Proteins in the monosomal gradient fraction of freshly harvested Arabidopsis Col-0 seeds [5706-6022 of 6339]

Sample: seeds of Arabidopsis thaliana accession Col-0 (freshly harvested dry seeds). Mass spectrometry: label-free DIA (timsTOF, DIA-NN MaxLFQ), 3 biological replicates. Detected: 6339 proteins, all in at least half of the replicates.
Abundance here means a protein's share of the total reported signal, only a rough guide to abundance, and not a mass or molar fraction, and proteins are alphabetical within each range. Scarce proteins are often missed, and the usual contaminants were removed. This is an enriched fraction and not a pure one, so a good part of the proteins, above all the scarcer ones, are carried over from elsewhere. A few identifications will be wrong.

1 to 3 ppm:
A39 – Aspartic proteinase 39
AAPT2 – Choline/ethanolaminephosphotransferase 2
ABCA2 – ABC transporter A family member 2
ABCC1 – ABC transporter C family member 1
ABCG7 – ABC transporter G family member 7
AGD8 – Probable ADP-ribosylation factor GTPase-activating protein AGD8
AHA9 – ATPase 9, plasma membrane-type
AHB2 – Anaerobic nitrite reductase AHB2
AHK3 – Histidine kinase 3
AITR5 – von willebrand factor A domain protein
ALS – Acetolactate synthase, chloroplastic
ALY3 – THO complex subunit 4C
ANU7 – Embryo defective 2737
AP3M – AP-3 complex subunit mu
ARI7 – Probable E3 ubiquitin-protein ligase ARI7
ARP – DNA-(apurinic or apyrimidinic site) endonuclease, chloroplastic
ASIL1 – Trihelix transcription factor ASIL1
At1g01080 – RNA-binding (RRM/RBD/RNP motifs) family protein
At1g03280 – TFIIE-alpha 1
At1g09290 – Uncharacterized protein At1g09290
At1g11200 – Organic solute transporter ostalpha protein (DUF300)
At1g11330 – G-type lectin S-receptor-like serine/threonine-protein kinase At1g11330
At1g15860 – Defective in cullin neddylation protein
At1g17220 – Translation initiation factor IF-2, chloroplastic
At1g17450 – B-block binding subunit of TFIIIC
At1g18250 – Thaumatin-like protein
At1g19970 – ER lumen protein retaining receptor family protein
At1g21780 – BTB/POZ domain-containing protein At1g21780
At1g22060 – Sporulation-specific protein
At1g26170 – ARM repeat superfamily protein
At1g27750 – Nucleic acid binding protein
At1g43560 – Thioredoxin Y2, chloroplastic
At1g48660 – Auxin-responsive GH3 family protein
At1g58025 – DNA-binding bromodomain-containing protein
At1g71180 – Probable 3-hydroxyisobutyrate dehydrogenase-like 3, mitochondrial
At1g72165/T9N14_2 – MICOS complex subunit, putative (DUF543)
At1g73200 – Testis-expressed sequence 2-like protein (DUF2404)
At1g75230 – DNA glycosylase superfamily protein
At1g77220 – Protein LAZ1 homolog 1
At1g78860 – EP1-like glycoprotein 4
At1g79820 – Probable plastidic glucose transporter 3
At2g02780 – Probable LRR receptor-like serine/threonine-protein kinase At2g02780
At2g03370 – O-linked-mannose beta-1,4-N-acetylglucosaminyltransferase-like protein
At2g03505 – At2g03505
At2g04865 – Protein MAIN-LIKE 2
At2g10950 – BSD domain-containing protein
At2g15010 – Probable thionin-2.3
At2g16660 – At2g16660/T24I21.7
At2g24330 – Uncharacterized protein At2g24330
At2g25355 – Ribosomal RNA-processing protein 40
At2g25830 – Probable transcriptional regulatory protein At2g25830
At2g27090 – At2g27090
At2g28680 – Cupin family protein
At2g29020 – At2g29020/T9I4.10
At2g29900 – Presenilin-like protein At2g29900
At2g32910 – DCD (Development and Cell Death) domain protein
At2g34355 – At2g34355
At2g37110 – At2g37110
At2g41600 – Mitochondrial glycoprotein family protein
At2g41950 – At2g41950/T6D20.26
At2g42770 – Expressed protein
At2g44920 – Thylakoid lumenal 15 kDa protein 1, chloroplastic
At2g46230 – At2g46230/T3F17.12
At3g01400 – ARM repeat superfamily protein
At3g02320 – tRNA (guanine(26)-N(2))-dimethyltransferase 2
At3g02510 – Regulator of chromosome condensation (RCC1) family protein
At3g03230 – Alpha/beta-Hydrolases superfamily protein
At3g04500 – Putative RRM-containing protein
At3g07810 – RNA-binding (RRM/RBD/RNP motifs) family protein
At3g09960/RLPH2 – Tyrosine-protein phosphatase At3g09960
At3g12350 – F-box protein At3g12350
At3g13410 – 2-C-methyl-D-erythritol 4-phosphate cytidylyltransferase
At3g13845 – At3g13845
At3g14075 – AT3g14070/MAG2_2
At3g15348 – Transmembrane protein
At3g17780 – Endoplasmic reticulum transmembrane protein
At3g19080 – SWIB complex BAF60b domain-containing protein
At3g19895 – RING/U-box superfamily protein
At3g25680 – SLH domain protein
At3g26700 – non-specific serine/threonine protein kinase
At3g28810 – Mediator of RNA polymerase II transcription subunit-like protein, putative (DUF1216)
At3g50370 – Uncharacterized protein
At3g51270 – Serine/threonine-protein kinase RIO2
At3g52920 – Transcriptional activator (DUF662)
At3g57780 – Nucleolar-like protein
At3g58690 – Protein kinase superfamily protein
At3g60930 – Uncharacterized protein At3g60930, chloroplastic
At3g61520 – Pentatricopeptide repeat-containing protein At3g61520, mitochondrial
At4g10000 – Thioredoxin family protein
At4g11790 – AT4g11790/T5C23_220
At4g20720 – Dentin sialophosphoprotein-like protein
At4g20750 – NAD(P)-binding Rossmann-fold superfamily protein
At4g22990 – SPX domain-containing membrane protein At4g22990
At4g24100 – Protein kinase superfamily protein
At4g29360 – Glucan endo-1,3-beta-glucosidase 12
At4g30150 – Urb2/Npa2 family protein
At4g30500 – At4g30500
At4g34310 – Alpha/beta-Hydrolases superfamily protein
At4g36180 – Probable LRR receptor-like serine/threonine-protein kinase At4g36180
At4g39150 – AT4g39150/T22F8_50
At5g03430
At5g03700 – PAN domain-containing protein At5g03700
At5g06660 – Calcium load-activated calcium channel
At5g08500 – Cleft lip and palate associated transmembrane protein-like
At5g10370 – ATP-dependent RNA helicase DEAH12, chloroplastic
At5g10770 – Aspartyl protease family protein At5g10770
At5g11550 – ARM repeat superfamily protein
At5g15640 – Mitochondrial substrate carrier family protein
At5g16870 – peptidyl-tRNA hydrolase
At5g16940 – Carbon-sulfur lyase
At5g25270 – Ubiquitin-like superfamily protein
At5g27450 – Mevalonate kinase
At5g35180 – ENHANCED DISEASE RESISTANCE protein (DUF1336)
At5g38460 – Probable dolichyl pyrophosphate Man9GlcNAc2 alpha-1,3-glucosyltransferase
At5g38840 – Kanadaptin-like protein
At5g42250 – Alcohol dehydrogenase-like 7
At5g45670 – GDSL esterase/lipase At5g45670
At5g47430 – E3 ubiquitin ligase PQT3-like
At5g48370 – At5g48370
At5g48380 – Probably inactive leucine-rich repeat receptor-like protein kinase At5g48380
At5g55860 – WEB family protein At5g55860
At5g56420 – F-box/FBD/LRR-repeat protein At5g56420
ATG18H – Autophagy-related protein 18h
ATG2 – Autophagy-related protein 2
ATRX – Protein CHROMATIN REMODELING 20
B'BETA – Serine/threonine protein phosphatase 2A 57 kDa regulatory subunit B' beta isoform
BIO2 – Biotin synthase, mitochondrial
BRCC36B – Mov34/MPN/PAD-1 family protein
BSH – Chromatin structure-remodeling complex protein BSH
CBP60B – Calmodulin-binding protein 60 B
CCR4-2 – Carbon catabolite repressor protein 4 homolog 2
CDS5 – Phosphatidate cytidylyltransferase 5, chloroplastic
CDSP32 – Thioredoxin-like protein CDSP32, chloroplastic
CESA3 – Cellulose synthase A catalytic subunit 3 [UDP-forming]
CGE2 – GrpE protein homolog
CHR4 – Protein CHROMATIN REMODELING 4
CID7 – Polyadenylate-binding protein-interacting protein 7
CLS – Cardiolipin synthase (CMP-forming)
COR47 – Dehydrin COR47
CP29A – 29 kDa ribonucleoprotein, chloroplastic
CPK28 – Calcium-dependent protein kinase 28
CPK4 – Calcium-dependent protein kinase 4
CPN60A2 – Chaperonin 60 subunit alpha 2, chloroplastic
CSLD2/CSLD3 – Cellulose synthase-like protein D2
CWC16B – Splicing factor YJU2
CYB561D – Probable transmembrane ascorbate ferrireductase 4
CYP21-3 – Peptidyl-prolyl cis-trans isomerase CYP21-3, mitochondrial
CYP71B11 – Cytochrome P450 71B11
CYP72A7 – Cytochrome P450
CYP77A6 – At3g10570
CYP81K1 – Cytochrome P450, family 81, subfamily K, polypeptide 1
DJA4 – At3g17830
DRMH1 – Dormancy-associated protein homolog 1
DRP1B – Phragmoplastin DRP1B
DTX27 – Protein DETOXIFICATION 27
EAF1B/EAF1A – Chromatin modification-related protein EAF1 B
ECI3 – Enoyl-CoA delta isomerase 3
ECT5 – YTH domain-containing family protein
ECT8 – YTH domain-containing family protein
EMB2788 – Ribosome 60S biogenesis amino-terminal protein
embryo defective 1353 – Golgin family A protein
ENDO3 – Endonuclease 3
ENODL4 – Early nodulin-like protein 4
EREX – PX domain-containing protein EREX
ESP3 – Pre-mRNA-splicing factor ATP-dependent RNA helicase DEAH1
F18P9_20 – Zinc knuckle (CCHC-type) family protein
F24G16.140 – Uncharacterized protein F24G16.140
F7K15_80 – RING/FYVE/PHD-type zinc finger family protein
FC1 – Ferrochelatase-1, chloroplastic/mitochondrial
FPA – Flowering time control protein FPA
FRO2 – Ferric reduction oxidase 2
FTSH9 – ATP-dependent zinc metalloprotease FTSH 9, chloroplastic
GDPDL5 – Glycerophosphodiester phosphodiesterase GDPDL5
GILT – Gamma-interferon-responsive lysosomal thiol protein
GNK – N-acetyl-D-glucosamine kinase
GPP1 – (DL)-glycerol-3-phosphatase 1, mitochondrial
GRP23 – Pentatricopeptide repeat-containing protein At1g10270
HCS1 – Biotin--protein ligase 1, chloroplastic
HISN7 – Bifunctional phosphatase IMPL2, chloroplastic
HMG2 – 3-hydroxy-3-methylglutaryl-coenzyme A reductase 2
HOL3 – Probable thiol methyltransferase 2
HPGT3 – Hydroxyproline O-galactosyltransferase HPGT3
HTD1 – Protein HEAT STRESS TOLERANT DWD 1
HUA1 – Zinc finger CCCH domain-containing protein 37
ICMTB – Protein-S-isoprenylcysteine O-methyltransferase B
IF3-4 – Translation initiation factor IF3-4, chloroplastic
IJ – Protein Iojap, chloroplastic
ILL6 – IAA-amino acid hydrolase ILR1-like 6
IPK1 – Inositol-pentakisphosphate 2-kinase
ISE2 – DExH-box ATP-dependent RNA helicase DExH15 chloroplastic
ISI1 – Binding protein
JAL35 – Jacalin-related lectin 35
JJJ1 – DNAJ protein JJJ1 homolog
JMJ14 – Lysine-specific demethylase JMJ14
KAO1 – Ent-kaurenoic acid oxidase 1
KPHMT2 – 3-methyl-2-oxobutanoate hydroxymethyltransferase 2, mitochondrial
LA2 – La protein 2
LCBK1 – Sphingoid long-chain bases kinase 1
LCD – L-cysteine desulfhydrase
LCMT1 – Leucine carboxyl methyltransferase 1 homolog
LECRK71 – L-type lectin-domain containing receptor kinase VII.1
LECRKS1 – L-type lectin-domain containing receptor kinase S.1
LIS – U4/U6 small nuclear ribonucleoprotein PRP4-like protein
LRR1 – Leucine-rich repeat protein 1
LSG1-1 – GTPase LSG1-1
LSG1-2 – GTPase LSG1-2
LTPG11 – Non-specific lipid transfer protein GPI-anchored 11
MAGL15 – Alpha/beta-Hydrolases superfamily protein
MAK10 – MAK10 homologue
MCA2 – Protein MID1-COMPLEMENTING ACTIVITY 2
MCK7.8 – AT5G58210 protein
MED25 – Mediator of RNA polymerase II transcription subunit 25
MEE13.8 – P-loop containing nucleoside triphosphate hydrolases superfamily protein
MEM1 – C3HC zinc finger-like protein
MES1 – Methylesterase 1
Mge1 – GrpE protein homolog 1, mitochondrial
MINE1 – Cell division topological specificity factor homolog, chloroplastic
MIO24.2 – At5g51840
MKK3 – Mitogen-activated protein kinase kinase 3
MNF13.19 – Transmembrane protein
MNJ8.130 – ZPR1 zinc-finger domain protein
MNS4 – Alpha-mannosidase I MNS4
MORF5 – Multiple organellar RNA editing factor 5, chloroplastic/mitochondrial
MOS1 – Protein MODIFIER OF SNC1 1
MPK7 – Mitogen-activated protein kinase 7
MQM1.14 – At5g23590
MRG7.18 – glucan endo-1,3-beta-D-glucosidase
MRG7.9 – Gb|AAF00631.1
MSI3 – WD-40 repeat-containing protein MSI3
MTERF31 – At1g62110
MTG10.17 – ATP-dependent Clp protease ATP-binding subunit
MYOB13 – GTD-binding domain-containing protein
NAA20 – N-terminal acetyltransferase B complex catalytic subunit NAA20
NAC014 – NAC domain-containing protein 14
NAT12 – Nucleobase-ascorbate transporter 12
NLP9 – Protein NLP9
NRPC7 – DNA-directed RNA polymerase subunit
NSUN5 – 25S rRNA (cytosine-C(5))-methyltransferase NSUN5
NTP8 – Nucleotidyltransferase
NUP88 – Nuclear pore complex protein NUP88
OBE4 – Protein OBERON 4
OEP21A – Outer envelope pore protein 21A, chloroplastic
OHP2 – Light-harvesting complex-like protein OHP2, chloroplastic
OM64 – Outer envelope protein 64, mitochondrial
OVA3 – Glutamate--tRNA ligase, chloroplastic/mitochondrial
PAP18 – Purple acid phosphatase 18
PATL5 – Patellin-5
PCP1 – WD repeat protein
PGIP2 – Polygalacturonase inhibitor 2
PIC30 – At2g39210/T16B24.15
PILS2 – Protein PIN-LIKES 2
PIR – Protein PIR
PLP3B – Thioredoxin domain-containing protein PLP3B
PMD1 – Peroxisomal and mitochondrial division factor 1
PMP – AT3g24160/MUJ8_16
PNP1 – Polyribonucleotide nucleotidyltransferase 1, chloroplastic
PPK4 – non-specific serine/threonine protein kinase
PURU1 – Formyltetrahydrofolate deformylase 1, mitochondrial
QQT1 – GPN-loop GTPase QQT1
RABA2D – Ras-related protein RABA2d
RBGD3 – RNA-binding (RRM/RBD/RNP motifs) family protein
RGLG5 – E3 ubiquitin-protein ligase RGLG5
RH52 – DEAD-box ATP-dependent RNA helicase 52
RLT1 – Homeobox-DDT domain protein RLT1
RPP2A – Disease resistance protein RPP2A
RRP45B – Exosome complex component RRP45B
RRT3 – Rhamnogalacturonan I rhamnosyltransferase 4
RRT4 – Rhamnogalacturonan I rhamnosyltransferase 1
RS40/RS41 – Serine/arginine-rich splicing factor RS40
RTNLB16 – Reticulon-like protein B16
SAT3 – Serine acetyltransferase 3, mitochondrial
SCC4 – Sister chromatid cohesion protein SCC4
SCL14 – Scarecrow-like protein 14
SCPL24 – Serine carboxypeptidase 24
SCPL31 – Serine carboxypeptidase-like 31
SDN3 – Small RNA degrading nuclease 3
SEC – Probable UDP-N-acetylglucosamine--peptide N-acetylglucosaminyltransferase SEC
SECA2 – Protein translocase subunit SECA2, chloroplastic
SH3P2 – SH3 domain-containing protein 2
SHH2 – Protein SAWADEE HOMEODOMAIN HOMOLOG 2
SHL – Chromatin remodeling protein SHL
SR34 – Serine/arginine-rich-splicing factor SR34
SRG1 – Protein SRG1
SUN1 – SUN domain-containing protein 1
SUVH1 – Histone-lysine N-methyltransferase, H3 lysine-9 specific SUVH1
SUVR2 – Probable inactive histone-lysine N-methyltransferase SUVR2
SWI3A – SWI/SNF complex subunit SWI3A
T17J13.160 – Endonuclease or glycosyl hydrolase
T21F11.5 – Small ribosomal subunit protein uS15c
TBL14 – Protein trichome birefringence-like 14
TCHQD – Glutathione S-transferase TCHQD
THAL – Protein THALLO
THO3 – THO complex subunit 3
THO7B – THO complex subunit 7B
TOL9 – TOM1-like protein 9
TOM20-3 – Mitochondrial import receptor subunit TOM20-3
TOPP3 – Serine/threonine-protein phosphatase PP1 isozyme 3
TOR1 – Microtubule-associated protein TORTIFOLIA1
TRM4A – S-adenosyl-L-methionine-dependent methyltransferases superfamily protein
TRM9 – tRNA (carboxymethyluridine(34)-5-O)-methyltransferase
TUBB6 – Tubulin beta-6 chain
TYW1 – S-adenosyl-L-methionine-dependent tRNA 4-demethylwyosine synthase
U2AF35B – Splicing factor U2af small subunit B
UBA2A – UBP1-associated protein 2A
UBP7 – Ubiquitin carboxyl-terminal hydrolase 7
UGT72E1 – UDP-glycosyltransferase 72E1
UGT75D1 – UDP-glycosyltransferase 75D1
UVH3 – DNA repair protein UVH3
VDAC4 – Mitochondrial outer membrane protein porin 4
VIP5 – Protein RTF1 homolog
VOZ2 – Transcription factor VOZ2
VPS20.1 – Vacuolar protein sorting-associated protein 20 homolog 1
VTE7 – Alpha/beta hydrolase domain-containing protein VTE7
WIT1 – WPP domain-interacting tail-anchored protein 1
WSS1B – Zinc metalloproteinase-like protein
XLG3 – Extra-large guanine nucleotide-binding protein 3
Z97341.16 – YbaK/aminoacyl-tRNA synthetase-associated domain-containing protein